== C30F12.5 (AbLIM_anchor domain-containing protein), Caenorhabditis elegans ==

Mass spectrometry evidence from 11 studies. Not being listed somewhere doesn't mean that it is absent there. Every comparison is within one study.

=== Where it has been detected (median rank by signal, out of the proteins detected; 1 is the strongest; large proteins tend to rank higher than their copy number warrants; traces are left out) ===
young adult	no. 2000 of 5400 (1 study)
whole organism	no. 2100 of 4500 (3 studies, 1800 to 2200)
whole body	no. 2800 of 5100 (4 studies, 240 to 3400)
whole animal	no. 3800 of 6000 (1 study)

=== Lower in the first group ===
UV-B (60 mJ/cm2, 6 h) vs mock treatment [whole L1 larvae of Caenorhabditis elegans lin-52(n771) mutants]: 1.5× (n=5)

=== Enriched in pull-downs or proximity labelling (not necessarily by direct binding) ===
SUTU-7::TurboID pull-down vs SEC-61.B TurboID control [streptavidin pull-downs of biotinylated proteins from whole L4/young adult Caenorhabditis elegans MP3 strain]: 4.7× (n=3)
SUTU-7::TurboID pull-down in maco-1 mutant vs SEC-61.B TurboID control [streptavidin pull-downs of biotinylated proteins from whole L4/young adult Caenorhabditis elegans MP3 strain]: 4× (n=3)